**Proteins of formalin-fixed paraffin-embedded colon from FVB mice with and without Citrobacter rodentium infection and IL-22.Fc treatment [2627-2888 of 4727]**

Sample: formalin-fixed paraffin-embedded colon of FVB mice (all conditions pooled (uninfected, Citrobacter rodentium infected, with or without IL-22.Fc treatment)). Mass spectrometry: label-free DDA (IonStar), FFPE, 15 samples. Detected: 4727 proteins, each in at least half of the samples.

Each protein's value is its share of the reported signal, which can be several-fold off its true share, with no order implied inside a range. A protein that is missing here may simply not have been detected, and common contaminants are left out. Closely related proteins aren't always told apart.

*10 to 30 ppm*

| symbol | name |
| --- | --- |
| Aarsd1 | Alanyl-tRNA editing protein Aarsd1 |
| Abcc3 | ATP-binding cassette sub-family C member 3 |
| Abcf3 | ATP-binding cassette sub-family F member 3 |
| Abi2 | Abl interactor 2 |
| Acacb | Acetyl-CoA carboxylase 2 |
| Acot3 | Acyl-coenzyme A thioesterase 3 |
| Acp5 | Tartrate-resistant acid phosphatase type 5 |
| Actl6a | Actin-like protein 6A |
| Adck5 | Uncharacterized aarF domain-containing protein kinase 5 |
| Adi1 | Acireductone dioxygenase |
| Adissp | Adipose-secreted signaling protein |
| Adpgk | ADP-dependent glucokinase |
| Agfg1 | Arf-GAP domain and FG repeat-containing protein 1 |
| Aif1 | Allograft inflammatory factor 1 |
| Akap13 | A-kinase anchor protein 13 |
| Akap8 | A-kinase anchor protein 8 |
| Akap9 | A-kinase anchor protein 9 |
| Akt1 | RAC-alpha serine/threonine-protein kinase |
| Alas1 | 5-aminolevulinate synthase, non-specific, mitochondrial |
| Aldh1a3 | Retinaldehyde dehydrogenase 3 |
| Ampd3 | AMP deaminase 3 |
| Ankrd17 | Ankyrin repeat domain-containing protein 17 |
| Ano1 | Anoctamin-1 |
| Aqp4 | Aquaporin-4 |
| Arih2 | E3 ubiquitin-protein ligase ARIH2 |
| Arrb1 | Beta-arrestin-1 |
| Atp1b3 | Sodium/potassium-transporting ATPase subunit beta-3 |
| Atp6v0a1 | V-type proton ATPase 116 kDa subunit a 1 |
| B4galnt3 | Beta-1,4-N-acetylgalactosaminyltransferase 3 |
| Babam2 | BRISC and BRCA1-A complex member 2 |
| Bin1 | Myc box-dependent-interacting protein 1 |
| C1qb | Complement C1q subcomponent subunit B |
| Cant1 | Soluble calcium-activated nucleotidase 1 |
| Cbfb | Core-binding factor subunit beta |
| Cbr4 | 3-oxoacyl-[acyl-carrier-protein] reductase |
| Ccdc124 | Coiled-coil domain-containing protein 124 |
| Cd44 | CD44 antigen |
| Cd9 | CD9 antigen |
| Cdc40 | Pre-mRNA-processing factor 17 |
| Cert1 | Ceramide transfer protein |
| Ces2e | Pyrethroid hydrolase Ces2e |
| Chmp1a | Charged multivesicular body protein 1a |
| Chordc1 | Cysteine and histidine-rich domain-containing protein 1 |
| Clca4a | Calcium-activated chloride channel regulator 4A |
| Clcc1 | Chloride channel CLIC-like protein 1 |
| Clic4 | Chloride intracellular channel protein 4 |
| Clip2 | CAP-Gly domain-containing linker protein 2 |
| Clptm1 | Putative lipid scramblase CLPTM1 |
| Clu | Clusterin |
| Cmpk2 | UMP-CMP kinase 2, mitochondrial |
| Coasy | Bifunctional coenzyme A synthase |
| Cobll1 | Cordon-bleu protein-like 1 |
| Coro6 | Coronin-6 |
| Cox7c | Cytochrome c oxidase subunit 7C, mitochondrial |
| Cpne1 | Copine-1 |
| Cpq | Carboxypeptidase Q |
| Cul4a | Cullin-4A |
| Cul4b | Cullin-4B |
| Cwc15 | Spliceosome-associated protein CWC15 homolog |
| Cwc22 | Pre-mRNA-splicing factor CWC22 homolog |
| Dcaf8 | DDB1- and CUL4-associated factor 8 |
| Dcp1a | mRNA-decapping enzyme 1A |
| Dctn3 | Dynactin subunit 3 |
| Ddx47 | Probable ATP-dependent RNA helicase DDX47 |
| Ddx56 | Probable ATP-dependent RNA helicase DDX56 |
| Derl1 | Derlin-1 |
| Dhdh | Trans-1,2-dihydrobenzene-1,2-diol dehydrogenase |
| Dis3l2 | DIS3-like exonuclease 2 |
| Dnajb1 | DnaJ homolog subfamily B member 1 |
| Dnajc6 | Auxilin |
| Dnm3 | Dynamin-3 |
| Dus3l | tRNA-dihydrouridine(47) synthase [NAD(P)(+)]-like |
| Ebp | 3-beta-hydroxysteroid-Delta(8),Delta(7)-isomerase |
| Ehhadh | Peroxisomal bifunctional enzyme |
| Elac2 | Zinc phosphodiesterase ELAC protein 2 |
| Elf3 | ETS-related transcription factor Elf-3 |
| Emc7 | Endoplasmic reticulum membrane protein complex subunit 7 |
| Emg1 | Ribosomal RNA small subunit methyltransferase NEP1 |
| Enah | Protein enabled homolog |
| Ero1a | ERO1-like protein alpha |
| Exoc3 | Exocyst complex component 3 |
| Exosc2 | Exosome complex component RRP4 |
| Exosc8 | Exosome complex component RRP43 |
| Fah | Fumarylacetoacetase |
| Fam83h | Protein FAM83H |
| Fam98b | Protein FAM98B |
| Fbxw11 | F-box/WD repeat-containing protein 11 |
| Fdx1 | Adrenodoxin, mitochondrial |
| Fhit | Bis(5'-adenosyl)-triphosphatase |
| Fnta | Protein farnesyltransferase/geranylgeranyltransferase type-1 subunit alpha |
| Fuca1 | Tissue alpha-L-fucosidase |
| Fyn | Tyrosine-protein kinase Fyn |
| Galns | N-acetylgalactosamine-6-sulfatase |
| Galnt1 | Polypeptide N-acetylgalactosaminyltransferase 1 |
| Gatd3 | Glutamine amidotransferase-like class 1 domain-containing protein 3, mitochondrial |
| Get3 | ATPase GET3 |
| Gfap | Glial fibrillary acidic protein |
| Gfm2 | Ribosome-releasing factor 2, mitochondrial |
| Ggps1 | Geranylgeranyl pyrophosphate synthase |
| Gigyf2 | GRB10-interacting GYF protein 2 |
| Gipc1 | PDZ domain-containing protein GIPC1 |
| Gnaq | Guanine nucleotide-binding protein G(q) subunit alpha |
| Gpld1 | Phosphatidylinositol-glycan-specific phospholipase D |
| Grb2 | Growth factor receptor-bound protein 2 |
| Gstz1 | Maleylacetoacetate isomerase |
| Gtf3c1 | General transcription factor 3C polypeptide 1 |
| Gucy2c | Guanylyl cyclase C |
| Hapln1 | Hyaluronan and proteoglycan link protein 1 |
| Hbs1l | HBS1-like protein |
| Hectd1 | E3 ubiquitin-protein ligase HECTD1 |
| Hells | Lymphocyte-specific helicase |
| Hibadh | 3-hydroxyisobutyrate dehydrogenase, mitochondrial |
| Hint2 | Adenosine 5'-monophosphoramidase HINT2 |
| Hnrnpa0 | Heterogeneous nuclear ribonucleoprotein A0 |
| Hoxd13 | Homeobox protein Hox-D13 |
| Hs1bp3 | HCLS1-binding protein 3 |
| Hsd17b12 | Very-long-chain 3-oxoacyl-CoA reductase |
| Hsdl2 | Hydroxysteroid dehydrogenase-like protein 2 |
| Hspe1 | 10 kDa heat shock protein, mitochondrial |
| Htatsf1 | 17S U2 SnRNP complex component HTATSF1 |
| Idi1 | Isopentenyl-diphosphate Delta-isomerase 1 |
| Ints1 | Integrator complex subunit 1 |
| Irf3 | Interferon regulatory factor 3 |
| Irf6 | Interferon regulatory factor 6 |
| Itpk1 | Inositol-tetrakisphosphate 1-kinase |
| Kif1c | Kinesin-like protein KIF1C |
| Lgals3bp | Galectin-3-binding protein |
| Lgalsl | Galectin-related protein |
| Lgmn | Legumain |
| Luzp1 | Leucine zipper protein 1 |
| Lyn | Tyrosine-protein kinase Lyn |
| Lzts2 | Leucine zipper putative tumor suppressor 2 |
| Mcmbp | Mini-chromosome maintenance complex-binding protein |
| Mfsd10 | Major facilitator superfamily domain-containing protein 10 |
| Mob2 | MOB kinase activator 2 |
| Mob4 | MOB-like protein phocein |
| Mocs3 | Adenylyltransferase and sulfurtransferase MOCS3 |
| Mrpl1 | Large ribosomal subunit protein uL1m |
| Mrpl10 | Large ribosomal subunit protein uL10m |
| Mrpl12 | Large ribosomal subunit protein bL12m |
| Mrpl17 | Large ribosomal subunit protein bL17m |
| Mrpl28 | Large ribosomal subunit protein bL28m |
| Mrpl4 | Large ribosomal subunit protein uL4m |
| Mrpl47 | Large ribosomal subunit protein uL29m |
| Mrpl58 | Large ribosomal subunit protein mL62 |
| Mrps26 | Small ribosomal subunit protein mS26 |
| Mta3 | Metastasis-associated protein MTA3 |
| Mtch1 | Mitochondrial carrier homolog 1 |
| Myh7b | Myosin-7B |
| Nccrp1 | F-box only protein 50 |
| Ncf2 | Neutrophil cytosol factor 2 |
| Ncoa5 | Nuclear receptor coactivator 5 |
| Ndufa12 | NADH dehydrogenase [ubiquinone] 1 alpha subcomplex subunit 12 |
| Ndufa4 | Cytochrome c oxidase subunit NDUFA4 |
| Nectin2 | Nectin-2 |
| Nfib | Nuclear factor 1 B-type |
| Nfic | Nuclear factor 1 C-type |
| Noc2l | Nucleolar complex protein 2 homolog |
| Nop14 | Nucleolar protein 14 |
| Nosip | Nitric oxide synthase-interacting protein |
| Nqo1 | NAD(P)H dehydrogenase [quinone] 1 |
| Nt5c3b | 7-methylguanosine phosphate-specific 5'-nucleotidase |
| Nudt19 | Acyl-coenzyme A diphosphatase NUDT19 |
| Nudt3 | Diphosphoinositol polyphosphate phosphohydrolase 1 |
| Nup210 | Nuclear pore membrane glycoprotein 210 |
| Nup37 | Nucleoporin Nup37 |
| Nup50 | Nuclear pore complex protein Nup50 |
| Nup88 | Nuclear pore complex protein Nup88 |
| Oas1a | 2'-5'-oligoadenylate synthase 1A |
| P2rx4 | P2X purinoceptor 4 |
| Pak1 | Serine/threonine-protein kinase PAK 1 |
| Palm | Paralemmin-1 |
| Pde4d | 3',5'-cyclic-AMP phosphodiesterase 4D |
| Pdk1 | [Pyruvate dehydrogenase (acetyl-transferring)] kinase isozyme 1, mitochondrial |
| Pdk2 | [Pyruvate dehydrogenase (acetyl-transferring)] kinase isozyme 2, mitochondrial |
| Pea15 | Astrocytic phosphoprotein PEA-15 |
| Pes1 | Pescadillo homolog |
| Phldb1 | Pleckstrin homology-like domain family B member 1 |
| Pin1 | Peptidyl-prolyl cis-trans isomerase NIMA-interacting 1 |
| Plscr1 | Phospholipid scramblase 1 |
| Plscr3 | Phospholipid scramblase 3 |
| Plvap | Plasmalemma vesicle-associated protein |
| Pofut1 | GDP-fucose protein O-fucosyltransferase 1 |
| Pol | LINE-1 retrotransposable element ORF2 protein |
| Pon3 | Serum paraoxonase/lactonase 3 |
| Ppp1r8 | Nuclear inhibitor of protein phosphatase 1 |
| Ppp6c | Serine/threonine-protein phosphatase 6 catalytic subunit |
| Ppp6r3 | Serine/threonine-protein phosphatase 6 regulatory subunit 3 |
| Prdx4 | Peroxiredoxin-4 |
| Prkra | Interferon-inducible double-stranded RNA-dependent protein kinase activator A |
| Prpf4 | U4/U6 small nuclear ribonucleoprotein Prp4 |
| Prrc1 | Protein PRRC1 |
| Psmb8 | Proteasome subunit beta type-8 |
| Psmd12 | 26S proteasome non-ATPase regulatory subunit 12 |
| Ptges2 | Prostaglandin E synthase 2 |
| Ptprf | Receptor-type tyrosine-protein phosphatase F |
| Pycr1 | Pyrroline-5-carboxylate reductase 1, mitochondrial |
| Rab22a | Ras-related protein Rab-22A |
| Rab27a | Ras-related protein Rab-27A |
| Rab3gap2 | Rab3 GTPase-activating protein non-catalytic subunit |
| Raf1 | RAF proto-oncogene serine/threonine-protein kinase |
| Rbm5 | RNA-binding protein 5 |
| Rdh13 | Retinol dehydrogenase 13 |
| Rfk | Riboflavin kinase |
| Rhpn2 | Rhophilin-2 |
| Rnps1 | RNA-binding protein with serine-rich domain 1 |
| Rpl32-ps | Putative large ribosomal subunit protein eL32' |
| Rpp30 | Ribonuclease P protein subunit p30 |
| Rps6kb1 | Ribosomal protein S6 kinase beta-1 |
| Rrm2 | Ribonucleoside-diphosphate reductase subunit M2 |
| Rsu1 | Ras suppressor protein 1 |
| Rwdd1 | RWD domain-containing protein 1 |
| Sap18 | Histone deacetylase complex subunit SAP18 |
| Scfd1 | Sec1 family domain-containing protein 1 |
| Scpep1 | Retinoid-inducible serine carboxypeptidase |
| Scyl3 | Protein-associating with the carboxyl-terminal domain of ezrin |
| Sdr39u1 | Epimerase family protein SDR39U1 |
| Sec11c | Signal peptidase complex catalytic subunit SEC11C |
| Selenoo | Protein adenylyltransferase SelO, mitochondrial |
| Slc26a3 | Chloride anion exchanger |
| Slc30a7 | Zinc transporter 7 |
| Smad3 | Mothers against decapentaplegic homolog 3 |
| Smarce1 | SWI/SNF-related matrix-associated actin-dependent regulator of chromatin subfamily E member 1 |
| Smpd2 | Sphingomyelin phosphodiesterase 2 |
| Smyd5 | Protein-lysine N-trimethyltransferase SMYD5 |
| Sod3 | Extracellular superoxide dismutase [Cu-Zn] |
| Srsf5 | Serine/arginine-rich splicing factor 5 |
| Ssr1 | Translocon-associated protein subunit alpha |
| Stk26 | Serine/threonine-protein kinase 26 |
| Stx8 | Syntaxin-8 |
| Stxbp2 | Syntaxin-binding protein 2 |
| Sult1c2 | Sulfotransferase 1C2 |
| Supt6h | Transcription elongation factor SPT6 |
| Thoc1 | THO complex subunit 1 |
| Thrap3 | Thyroid hormone receptor-associated protein 3 |
| Tial1 | Nucleolysin TIAR |
| Tmem33 | Transmembrane protein 33 |
| Tmx3 | Protein disulfide-isomerase TMX3 |
| Tnpo3 | Transportin-3 |
| Trim16 | Tripartite motif-containing protein 16 |
| Triobp | TRIO and F-actin-binding protein |
| Trmt2a | tRNA (uracil-5-)-methyltransferase homolog A |
| Trmt61a | tRNA (adenine(58)-N(1))-methyltransferase catalytic subunit TRMT61A |
| Trpm4 | Transient receptor potential cation channel subfamily M member 4 |
| Ttc1 | Tetratricopeptide repeat protein 1 |
| Ttc39a | Tetratricopeptide repeat protein 39A |
| Tubal3 | Tubulin alpha chain-like 3 |
| Txndc9 | Thioredoxin domain-containing protein 9 |
| Ube2c | Ubiquitin-conjugating enzyme E2 C |
| Ube2r2 | Ubiquitin-conjugating enzyme E2 R2 |
| Ubl4a | Ubiquitin-like protein 4A |
| Uchl3 | Ubiquitin carboxyl-terminal hydrolase isozyme L3 |
| Ugt1a6 | UDP-glucuronosyltransferase 1A6 |
| Use1 | Vesicle transport protein USE1 |
| Vbp1 | Prefoldin subunit 3 |
| Vma22 | Vacuolar ATPase assembly protein VMA22 |
| Wipf1 | WAS/WASL-interacting protein family member 1 |
| Xab2 | Pre-mRNA-splicing factor SYF1 |
| Zc3h14 | Zinc finger CCCH domain-containing protein 14 |
| Zfpl1 | Zinc finger protein-like 1 |
| Znf22 | Zinc finger protein 22 |
| Zranb2 | Zinc finger Ran-binding domain-containing protein 2 |